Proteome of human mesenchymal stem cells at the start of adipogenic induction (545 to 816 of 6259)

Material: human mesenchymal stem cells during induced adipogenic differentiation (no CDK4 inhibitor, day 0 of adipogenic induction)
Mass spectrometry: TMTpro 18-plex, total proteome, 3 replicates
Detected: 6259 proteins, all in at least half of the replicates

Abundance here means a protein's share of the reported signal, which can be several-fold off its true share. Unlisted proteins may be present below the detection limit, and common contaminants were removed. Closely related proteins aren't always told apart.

| Rank | Symbol | Accession | Description | Amount (%) |
| --- | --- | --- | --- | --- |
| 545 | GPX4 | P36969 | Phospholipid hydroperoxide glutathione peroxidase GPX4 | 0.04 |
| 546 | PYGL | P06737 | Glycogen phosphorylase, liver form | 0.04 |
| 547 | UCHL1 | P09936 | Ubiquitin carboxyl-terminal hydrolase isozyme L1 | 0.04 |
| 548 | FAM114A1 | Q8IWE2 | Protein NOXP20 | 0.04 |
| 549 | PGM3 | O95394 | Phosphoacetylglucosamine mutase | 0.04 |
| 550 | TRIP12 | Q14669 | E3 ubiquitin-protein ligase TRIP12 | 0.04 |
| 551 | ASCC3 | Q8N3C0 | Activating signal cointegrator 1 complex subunit 3 | 0.04 |
| 552 | MKI67 | P46013 | Proliferation marker protein Ki-67 | 0.04 |
| 553 | CAPN1 | P07384 | Calpain-1 catalytic subunit | 0.04 |
| 554 | RRP1 | P56182 | Ribosomal RNA processing protein 1 homolog A | 0.04 |
| 555 | PDLIM7 | Q9NR12 | PDZ and LIM domain protein 7 | 0.04 |
| 556 | LASP1 | Q14847 | LIM and SH3 domain protein 1 | 0.04 |
| 557 | SH3GL1 | Q99961 | Endophilin-A2 | 0.04 |
| 558 | TFRC | P02786 | Transferrin receptor protein 1 | 0.04 |
| 559 | PALM2AKAP2 | Q9Y2D5 | PALM2-AKAP2 fusion protein | 0.04 |
| 560 | OSBP | P22059 | Oxysterol-binding protein 1 | 0.04 |
| 561 | PDCD11 | Q14690 | Protein RRP5 homolog | 0.039 |
| 562 | AP3D1 | O14617 | AP-3 complex subunit delta-1 | 0.039 |
| 563 | SART1 | O43290 | U4/U6.U5 tri-snRNP-associated protein 1 | 0.039 |
| 564 | RBMX | P38159 | RNA-binding motif protein, X chromosome | 0.039 |
| 565 | SEC23IP | Q9Y6Y8 | SEC23-interacting protein | 0.039 |
| 566 | CRTAP | O75718 | Cartilage-associated protein | 0.039 |
| 567 | GEMIN5 | Q8TEQ6 | Gem-associated protein 5 | 0.039 |
| 568 | HNRNPDL | O14979 | Heterogeneous nuclear ribonucleoprotein D-like | 0.039 |
| 569 | ATXN10 | Q9UBB4 | Ataxin-10 | 0.039 |
| 570 | NOP58 | Q9Y2X3 | Nucleolar protein 58 | 0.039 |
| 571 | DDX42 | Q86XP3 | ATP-dependent RNA helicase DDX42 | 0.039 |
| 572 | USP7 | Q93009 | Ubiquitin carboxyl-terminal hydrolase 7 | 0.039 |
| 573 | NUCB1 | Q02818 | Nucleobindin-1 | 0.039 |
| 574 | ALCAM | Q13740 | CD166 antigen | 0.039 |
| 575 | ROCK2 | O75116 | Rho-associated protein kinase 2 | 0.039 |
| 576 | GOLGA5 | Q8TBA6 | Golgin subfamily A member 5 | 0.039 |
| 577 | RPS16 | P62249 | Small ribosomal subunit protein uS9 | 0.039 |
| 578 | ZNF638 | Q14966 | Zinc finger protein 638 | 0.039 |
| 579 | MYCBP2 | O75592 | E3 ubiquitin-protein ligase MYCBP2 | 0.039 |
| 580 | PPME1 | Q9Y570 | Protein phosphatase methylesterase 1 | 0.039 |
| 581 | NME2 | P22392 | Nucleoside diphosphate kinase B | 0.039 |
| 582 | ADAM9 | Q13443 | Disintegrin and metalloproteinase domain-containing protein 9 | 0.039 |
| 583 | ICAM1 | P05362 | Intercellular adhesion molecule 1 | 0.039 |
| 584 | ITGA2 | P17301 | Integrin alpha-2 | 0.039 |
| 585 | PHGDH | O43175 | D-3-phosphoglycerate dehydrogenase | 0.039 |
| 586 | YLPM1 | P49750 | YLP motif-containing protein 1 | 0.039 |
| 587 | SMARCC1 | Q92922 | SWI/SNF complex subunit SMARCC1 | 0.038 |
| 588 | NAMPT | P43490 | Nicotinamide phosphoribosyltransferase | 0.038 |
| 589 | UQCRH | P07919 | Cytochrome b-c1 complex subunit 6, mitochondrial | 0.038 |
| 590 | ARFGAP3 | Q9NP61 | ADP-ribosylation factor GTPase-activating protein 3 | 0.038 |
| 591 | BCLAF1 | Q9NYF8 | Bcl-2-associated transcription factor 1 | 0.038 |
| 592 | USP5 | P45974 | Ubiquitin carboxyl-terminal hydrolase 5 | 0.038 |
| 593 | CRABP2 | P29373 | Cellular retinoic acid-binding protein 2 | 0.038 |
| 594 | TRIP10 | Q15642 | Cdc42-interacting protein 4 | 0.038 |
| 595 | API5 | Q9BZZ5 | Apoptosis inhibitor 5 | 0.038 |
| 596 | CSRP1 | P21291 | Cysteine and glycine-rich protein 1 | 0.038 |
| 597 | PTPN12 | Q05209 | Tyrosine-protein phosphatase non-receptor type 12 | 0.038 |
| 598 | SAFB2 | Q14151 | Scaffold attachment factor B2 | 0.038 |
| 599 | GOPC | Q9HD26 | Golgi-associated PDZ and coiled-coil motif-containing protein | 0.038 |
| 600 | SMCHD1 | A6NHR9 | Structural maintenance of chromosomes flexible hinge domain-containing protein 1 | 0.038 |
| 601 | ERP44 | Q9BS26 | Endoplasmic reticulum resident protein 44 | 0.038 |
| 602 | MARS1 | P56192 | Methionine--tRNA ligase, cytoplasmic | 0.038 |
| 603 | TALDO1 | P37837 | Transaldolase | 0.038 |
| 604 | PXN | P49023 | Paxillin | 0.037 |
| 605 | AP3S1 | Q92572 | AP-3 complex subunit sigma-1 | 0.037 |
| 606 | ACO2 | Q99798 | Aconitate hydratase, mitochondrial | 0.037 |
| 607 | DSTN | P60981 | Destrin | 0.037 |
| 608 | EIF3I | Q13347 | Eukaryotic translation initiation factor 3 subunit I | 0.037 |
| 609 | DNMT1 | P26358 | DNA (cytosine-5)-methyltransferase 1 | 0.037 |
| 610 | DPP3 | Q9NY33 | Dipeptidyl peptidase 3 | 0.037 |
| 611 | ERP29 | P30040 | Endoplasmic reticulum resident protein 29 | 0.037 |
| 612 | SMC4 | Q9NTJ3 | Structural maintenance of chromosomes protein 4 | 0.037 |
| 613 | H1-5 | P16401 | Histone H1.5 | 0.037 |
| 614 | SCFD1 | Q8WVM8 | Sec1 family domain-containing protein 1 | 0.037 |
| 615 | CLIP2 | Q9UDT6 | CAP-Gly domain-containing linker protein 2 | 0.037 |
| 616 | MTHFD1L | Q6UB35 | Monofunctional C1-tetrahydrofolate synthase, mitochondrial | 0.037 |
| 617 | KHDRBS1 | Q07666 | KH domain-containing, RNA-binding, signal transduction-associated protein 1 | 0.037 |
| 618 | UBTF | P17480 | Nucleolar transcription factor 1 | 0.037 |
| 619 | RPS13 | P62277 | Small ribosomal subunit protein uS15 | 0.037 |
| 620 | ETFB | P38117 | Electron transfer flavoprotein subunit beta | 0.037 |
| 621 | CTNNA1 | P35221 | Catenin alpha-1 | 0.037 |
| 622 | PLOD1 | Q02809 | Procollagen-lysine,2-oxoglutarate 5-dioxygenase 1 | 0.037 |
| 623 | NPEPPS | P55786 | Puromycin-sensitive aminopeptidase | 0.037 |
| 624 | ATP6V1A | P38606 | V-type proton ATPase catalytic subunit A | 0.037 |
| 625 | FUBP3 | Q96I24 | Far upstream element-binding protein 3 | 0.037 |
| 626 | FLII | Q13045 | Protein flightless-1 homolog | 0.037 |
| 627 | UBE2L3 | P68036 | Ubiquitin-conjugating enzyme E2 L3 | 0.037 |
| 628 | PLAA | Q9Y263 | Phospholipase A-2-activating protein | 0.036 |
| 629 | TARDBP | Q13148 | TAR DNA-binding protein 43 | 0.036 |
| 630 | ILK | Q13418 | Scaffold protein ILK | 0.036 |
| 631 | PTPN1 | P18031 | Tyrosine-protein phosphatase non-receptor type 1 | 0.036 |
| 632 | TMOD3 | Q9NYL9 | Tropomodulin-3 | 0.036 |
| 633 | KLC1 | Q07866 | Kinesin light chain 1 | 0.036 |
| 634 | HNRNPL | P14866 | Heterogeneous nuclear ribonucleoprotein L | 0.036 |
| 635 | TAGLN | Q01995 | Transgelin | 0.036 |
| 636 | FNDC3B | Q53EP0 | Fibronectin type III domain-containing protein 3B | 0.036 |
| 637 | CNN2 | Q99439 | Calponin-2 | 0.036 |
| 638 | NAT10 | Q9H0A0 | RNA cytidine acetyltransferase | 0.036 |
| 639 | PTBP1 | P26599 | Polypyrimidine tract-binding protein 1 | 0.036 |
| 640 | IGF2BP2 | Q9Y6M1 | Insulin-like growth factor 2 mRNA-binding protein 2 | 0.036 |
| 641 | CD109 | Q6YHK3 | CD109 antigen | 0.036 |
| 642 | OSBPL8 | Q9BZF1 | Oxysterol-binding protein-related protein 8 | 0.036 |
| 643 | ARHGEF2 | Q92974 | Rho guanine nucleotide exchange factor 2 | 0.036 |
| 644 | GSTK1 | Q9Y2Q3 | Glutathione S-transferase kappa 1 | 0.036 |
| 645 | PSMD7 | P51665 | 26S proteasome non-ATPase regulatory subunit 7 | 0.036 |
| 646 | DNAJB1 | P25685 | DnaJ homolog subfamily B member 1 | 0.035 |
| 647 | RPLP0 | P05388 | Large ribosomal subunit protein uL10 | 0.035 |
| 648 | TBL3 | Q12788 | Transducin beta-like protein 3 | 0.035 |
| 649 | VCAN | P13611 | Versican core protein | 0.035 |
| 650 | AP2A1 | O95782 | AP-2 complex subunit alpha-1 | 0.035 |
| 651 | IMPDH2 | P12268 | Inosine-5'-monophosphate dehydrogenase 2 | 0.035 |
| 652 | DHX29 | Q7Z478 | ATP-dependent RNA helicase DHX29 | 0.035 |
| 653 | SQOR | Q9Y6N5 | Sulfide:quinone oxidoreductase, mitochondrial | 0.035 |
| 654 | GSPT1 | P15170 | Eukaryotic peptide chain release factor GTP-binding subunit ERF3A | 0.035 |
| 655 | ABCE1 | P61221 | ATP-binding cassette sub-family E member 1 | 0.035 |
| 656 | PHF3 | Q92576 | PHD finger protein 3 | 0.035 |
| 657 | SNRPA1 | P09661 | U2 small nuclear ribonucleoprotein A' | 0.035 |
| 658 | TRIM28 | Q13263 | Transcription intermediary factor 1-beta | 0.035 |
| 659 | COG4 | Q9H9E3 | Conserved oligomeric Golgi complex subunit 4 | 0.035 |
| 660 | RPL10 | P27635 | Large ribosomal subunit protein uL16 | 0.035 |
| 661 | RPS20 | P60866 | Small ribosomal subunit protein uS10 | 0.035 |
| 662 | UPF1 | Q92900 | Regulator of nonsense transcripts 1 | 0.035 |
| 663 | BAG2 | O95816 | BAG family molecular chaperone regulator 2 | 0.035 |
| 664 | DDX6 | P26196 | Probable ATP-dependent RNA helicase DDX6 | 0.035 |
| 665 | RUVBL1 | Q9Y265 | RuvB-like 1 | 0.035 |
| 666 | PABPC4 | Q13310 | Polyadenylate-binding protein 4 | 0.035 |
| 667 | P3H1 | Q32P28 | Prolyl 3-hydroxylase 1 | 0.035 |
| 668 | ITGA5 | P08648 | Integrin alpha-5 | 0.035 |
| 669 | MAP4K4 | O95819 | Mitogen-activated protein kinase kinase kinase kinase 4 | 0.035 |
| 670 | PSMA3 | P25788 | Proteasome subunit alpha type-3 | 0.035 |
| 671 | STK10 | O94804 | Serine/threonine-protein kinase 10 | 0.035 |
| 672 | MICAL1 | Q8TDZ2 | [F-actin]-monooxygenase MICAL1 | 0.034 |
| 673 | MTR | Q99707 | Methionine synthase | 0.034 |
| 674 | RPL8 | P62917 | Large ribosomal subunit protein uL2 | 0.034 |
| 675 | MDH1 | P40925 | Malate dehydrogenase, cytoplasmic | 0.034 |
| 676 | DIS3 | Q9Y2L1 | Exosome complex exonuclease RRP44 | 0.034 |
| 677 | CCAR1 | Q8IX12 | Cell division cycle and apoptosis regulator protein 1 | 0.034 |
| 678 | SH3D19 | Q5HYK7 | SH3 domain-containing protein 19 | 0.034 |
| 679 | FKBP4 | Q02790 | Peptidyl-prolyl cis-trans isomerase FKBP4 | 0.034 |
| 680 | IPO9 | Q96P70 | Importin-9 | 0.034 |
| 681 | TRIM25 | Q14258 | E3 ubiquitin/ISG15 ligase TRIM25 | 0.034 |
| 682 | LUZP1 | Q86V48 | Leucine zipper protein 1 | 0.034 |
| 683 | HDGF | P51858 | Hepatoma-derived growth factor | 0.034 |
| 684 | RBBP6 | Q7Z6E9 | E3 ubiquitin-protein ligase RBBP6 | 0.034 |
| 685 | MON2 | Q7Z3U7 | Protein MON2 homolog | 0.034 |
| 686 | SKIC3 | Q6PGP7 | Superkiller complex protein 3 | 0.034 |
| 687 | GALNT2 | Q10471 | Polypeptide N-acetylgalactosaminyltransferase 2 | 0.034 |
| 688 | CTSD | P07339 | Cathepsin D | 0.034 |
| 689 | MTPN | P58546 | Myotrophin | 0.034 |
| 690 | PARP1 | P09874 | Poly [ADP-ribose] polymerase 1 | 0.034 |
| 691 | RPS15 | P62841 | Small ribosomal subunit protein uS19 | 0.034 |
| 692 | GTF2I | P78347 | General transcription factor II-I | 0.034 |
| 693 | PITRM1 | Q5JRX3 | Presequence protease, mitochondrial | 0.034 |
| 694 | PARN | O95453 | Poly(A)-specific ribonuclease PARN | 0.034 |
| 695 | GSTP1 | P09211 | Glutathione S-transferase P | 0.034 |
| 696 | SLFN5 | Q08AF3 | Schlafen family member 5 | 0.034 |
| 697 | UTP14A | Q9BVJ6 | U3 small nucleolar RNA-associated protein 14 homolog A | 0.034 |
| 698 | MTAP | Q13126 | S-methyl-5'-thioadenosine phosphorylase | 0.034 |
| 699 | HSPE1 | P61604 | 10 kDa heat shock protein, mitochondrial | 0.034 |
| 700 | CAV1 | Q03135 | Caveolin-1 | 0.034 |
| 701 | DYNC1I2 | Q13409 | Cytoplasmic dynein 1 intermediate chain 2 | 0.034 |
| 702 | PSMA4 | P25789 | Proteasome subunit alpha type-4 | 0.034 |
| 703 | SH3PXD2B | A1X283 | SH3 and PX domain-containing protein 2B | 0.033 |
| 704 | RPN2 | P04844 | Dolichyl-diphosphooligosaccharide--protein glycosyltransferase subunit 2 | 0.033 |
| 705 | RPL7A | P62424 | Large ribosomal subunit protein eL8 | 0.033 |
| 706 | ANKRD17 | O75179 | Ankyrin repeat domain-containing protein 17 | 0.033 |
| 707 | TES | Q9UGI8 | Testin | 0.033 |
| 708 | RAP1GDS1 | P52306 | Rap1 GTPase-GDP dissociation stimulator 1 | 0.033 |
| 709 | MTA2 | O94776 | Metastasis-associated protein MTA2 | 0.033 |
| 710 | TXN | P10599 | Thioredoxin | 0.033 |
| 711 | CSTF3 | Q12996 | Cleavage stimulation factor subunit 3 | 0.033 |
| 712 | PCOLCE | Q15113 | Procollagen C-endopeptidase enhancer 1 | 0.033 |
| 713 | COPE | O14579 | Coatomer subunit epsilon | 0.033 |
| 714 | TNPO1 | Q92973 | Transportin-1 | 0.033 |
| 715 | LAS1L | Q9Y4W2 | Ribosomal biogenesis protein LAS1L | 0.033 |
| 716 | CNDP2 | Q96KP4 | Cytosolic non-specific dipeptidase | 0.033 |
| 717 | HNRNPAB | Q99729 | Heterogeneous nuclear ribonucleoprotein A/B | 0.033 |
| 718 | NOC2L | Q9Y3T9 | Nucleolar complex protein 2 homolog | 0.033 |
| 719 | MARCKS | P29966 | Myristoylated alanine-rich C-kinase substrate | 0.033 |
| 720 | EIF4H | Q15056 | Eukaryotic translation initiation factor 4H | 0.033 |
| 721 | ANKFY1 | Q9P2R3 | Rabankyrin-5 | 0.033 |
| 722 | RPS28 | P62857 | Small ribosomal subunit protein eS28 | 0.033 |
| 723 | ZC3HAV1 | Q7Z2W4 | Zinc finger CCCH-type antiviral protein 1 | 0.033 |
| 724 | SNRPD2 | P62316 | Small nuclear ribonucleoprotein Sm D2 | 0.033 |
| 725 | SAMD9 | Q5K651 | Sterile alpha motif domain-containing protein 9 | 0.033 |
| 726 | MDN1 | Q9NU22 | Midasin | 0.033 |
| 727 | EMC1 | Q8N766 | ER membrane protein complex subunit 1 | 0.033 |
| 728 | RPS18 | P62269 | Small ribosomal subunit protein uS13 | 0.033 |
| 729 | ECPAS | Q5VYK3 | Proteasome adapter and scaffold protein ECM29 | 0.033 |
| 730 | UFL1 | O94874 | E3 UFM1-protein ligase 1 | 0.033 |
| 731 | RAB3GAP1 | Q15042 | Rab3 GTPase-activating protein catalytic subunit | 0.033 |
| 732 | RPL11 | P62913 | Large ribosomal subunit protein uL5 | 0.033 |
| 733 | CLIC1 | O00299 | Chloride intracellular channel protein 1 | 0.033 |
| 734 | PFDN2 | Q9UHV9 | Prefoldin subunit 2 | 0.033 |
| 735 | LYAR | Q9NX58 | Cell growth-regulating nucleolar protein | 0.032 |
| 736 | MAGED2 | Q9UNF1 | Melanoma-associated antigen D2 | 0.032 |
| 737 | ACAA2 | P42765 | 3-ketoacyl-CoA thiolase, mitochondrial | 0.032 |
| 738 | SERPINB6 | P35237 | Serpin B6 | 0.032 |
| 739 | LPP | Q93052 | Lipoma-preferred partner | 0.032 |
| 740 | LMAN1 | P49257 | Protein ERGIC-53 | 0.032 |
| 741 | DIDO1 | Q9BTC0 | Death-inducer obliterator 1 | 0.032 |
| 742 | RPA1 | P27694 | Replication protein A 70 kDa DNA-binding subunit | 0.032 |
| 743 | SEPTIN7 | Q16181 | Septin-7 | 0.032 |
| 744 | LETM1 | O95202 | Mitochondrial proton/calcium exchanger protein | 0.032 |
| 745 | PEA15 | Q15121 | Astrocytic phosphoprotein PEA-15 | 0.032 |
| 746 | PDHA1 | P08559 | Pyruvate dehydrogenase E1 component subunit alpha, somatic form, mitochondrial | 0.032 |
| 747 | NOTCH2 | Q04721 | Neurogenic locus notch homolog protein 2 | 0.032 |
| 748 | PSMA7 | O14818 | Proteasome subunit alpha type-7 | 0.032 |
| 749 | AASS | Q9UDR5 | Alpha-aminoadipic semialdehyde synthase, mitochondrial | 0.032 |
| 750 | CDC5L | Q99459 | Cell division cycle 5-like protein | 0.032 |
| 751 | PAK2 | Q13177 | Serine/threonine-protein kinase PAK 2 | 0.032 |
| 752 | ECHS1 | P30084 | Enoyl-CoA hydratase, mitochondrial | 0.032 |
| 753 | HELZ2 | Q9BYK8 | 3'-5' exoribonuclease HELZ2 | 0.032 |
| 754 | RECQL | P46063 | ATP-dependent DNA helicase Q1 | 0.032 |
| 755 | GMFB | P60983 | Glia maturation factor beta | 0.032 |
| 756 | APOL2 | Q9BQE5 | Apolipoprotein L2 | 0.032 |
| 757 | HMGB1 | P09429 | High mobility group protein B1 | 0.032 |
| 758 | ETF1 | P62495 | Eukaryotic peptide chain release factor subunit 1 | 0.032 |
| 759 | MDH2 | P40926 | Malate dehydrogenase, mitochondrial | 0.032 |
| 760 | HEATR1 | Q9H583 | HEAT repeat-containing protein 1 | 0.032 |
| 761 | DAB2 | P98082 | Disabled homolog 2 | 0.032 |
| 762 | CYB5R3 | P00387 | NADH-cytochrome b5 reductase 3 | 0.032 |
| 763 | DDX18 | Q9NVP1 | ATP-dependent RNA helicase DDX18 | 0.031 |
| 764 | MTOR | P42345 | Serine/threonine-protein kinase mTOR | 0.031 |
| 765 | PNO1 | Q9NRX1 | RNA-binding protein PNO1 | 0.031 |
| 766 | EHD2 | Q9NZN4 | EH domain-containing protein 2 | 0.031 |
| 767 | NME1 | P15531 | Nucleoside diphosphate kinase A | 0.031 |
| 768 | RDX | P35241 | Radixin | 0.031 |
| 769 | ARFGEF1 | Q9Y6D6 | Brefeldin A-inhibited guanine nucleotide-exchange protein 1 | 0.031 |
| 770 | DTX3L | Q8TDB6 | E3 ubiquitin-protein ligase DTX3L | 0.031 |
| 771 | STAU1 | O95793 | Double-stranded RNA-binding protein Staufen homolog 1 | 0.031 |
| 772 | CORO1B | Q9BR76 | Coronin-1B | 0.031 |
| 773 | OGA | O60502 | Protein O-GlcNAcase | 0.031 |
| 774 | SCP2 | P22307 | Sterol carrier protein 2 | 0.031 |
| 775 | POLR2B | P30876 | DNA-directed RNA polymerase II subunit RPB2 | 0.031 |
| 776 | POR | P16435 | NADPH--cytochrome P450 reductase | 0.031 |
| 777 | NAPA | P54920 | Alpha-soluble NSF attachment protein | 0.031 |
| 778 | EDC4 | Q6P2E9 | Enhancer of mRNA-decapping protein 4 | 0.031 |
| 779 | EIF1AX | P47813 | Eukaryotic translation initiation factor 1A, X-chromosomal | 0.031 |
| 780 | CMPK1 | P30085 | UMP-CMP kinase | 0.031 |
| 781 | SUB1 | P53999 | Activated RNA polymerase II transcriptional coactivator p15 | 0.031 |
| 782 | PSMA6 | P60900 | Proteasome subunit alpha type-6 | 0.031 |
| 783 | IDH3A | P50213 | Isocitrate dehydrogenase [NAD] subunit alpha, mitochondrial | 0.031 |
| 784 | NOLC1 | Q14978 | Nucleolar and coiled-body phosphoprotein 1 | 0.031 |
| 785 | RTRAF | Q9Y224 | RNA transcription, translation and transport factor protein | 0.031 |
| 786 | EIF2B3 | Q9NR50 | Translation initiation factor eIF2B subunit gamma | 0.031 |
| 787 | RPS12 | P25398 | Small ribosomal subunit protein eS12 | 0.031 |
| 788 | HEXB | P07686 | Beta-hexosaminidase subunit beta | 0.031 |
| 789 | NOC3L | Q8WTT2 | Nucleolar complex protein 3 homolog | 0.031 |
| 790 | MRTO4 | Q9UKD2 | mRNA turnover protein 4 homolog | 0.031 |
| 791 | FKBP7 | Q9Y680 | Peptidyl-prolyl cis-trans isomerase FKBP7 | 0.031 |
| 792 | RPL9 | P32969 | Large ribosomal subunit protein uL6 | 0.031 |
| 793 | HIP1 | O00291 | Huntingtin-interacting protein 1 | 0.031 |
| 794 | SAFB | Q15424 | Scaffold attachment factor B1 | 0.031 |
| 795 | UTP20 | O75691 | Small subunit processome component 20 homolog | 0.031 |
| 796 | MSH2 | P43246 | DNA mismatch repair protein Msh2 | 0.031 |
| 797 | EXOC1 | Q9NV70 | Exocyst complex component 1 | 0.031 |
| 798 | BAG3 | O95817 | BAG family molecular chaperone regulator 3 | 0.031 |
| 799 | SYNM | O15061 | Synemin | 0.031 |
| 800 | RPL31 | P62899 | Large ribosomal subunit protein eL31 | 0.031 |
| 801 | DYNLL1 | P63167 | Dynein light chain 1, cytoplasmic | 0.03 |
| 802 | WAPL | Q7Z5K2 | Wings apart-like protein homolog | 0.03 |
| 803 | DDX23 | Q9BUQ8 | Probable ATP-dependent RNA helicase DDX23 | 0.03 |
| 804 | PCNA | P12004 | Proliferating cell nuclear antigen | 0.03 |
| 805 | SNRNP70 | P08621 | U1 small nuclear ribonucleoprotein 70 kDa | 0.03 |
| 806 | COL1A1 | P02452 | Collagen alpha-1(I) chain | 0.03 |
| 807 | FHOD1 | Q9Y613 | FH1/FH2 domain-containing protein 1 | 0.03 |
| 808 | DYNC1LI2 | O43237 | Cytoplasmic dynein 1 light intermediate chain 2 | 0.03 |
| 809 | PSTPIP2 | Q9H939 | Proline-serine-threonine phosphatase-interacting protein 2 | 0.03 |
| 810 | DOCK7 | Q96N67 | Dedicator of cytokinesis protein 7 | 0.03 |
| 811 | RSF1 | Q96T23 | Remodeling and spacing factor 1 | 0.03 |
| 812 | ABI3BP | Q7Z7G0 | Target of Nesh-SH3 | 0.03 |
| 813 | CIRBP | Q14011 | Cold-inducible RNA-binding protein | 0.03 |
| 814 | LAMB2 | P55268 | Laminin subunit beta-2 | 0.03 |
| 815 | HNRNPD | Q14103 | Heterogeneous nuclear ribonucleoprotein D0 | 0.03 |
| 816 | PARK7 | Q99497 | Parkinson disease protein 7 | 0.03 |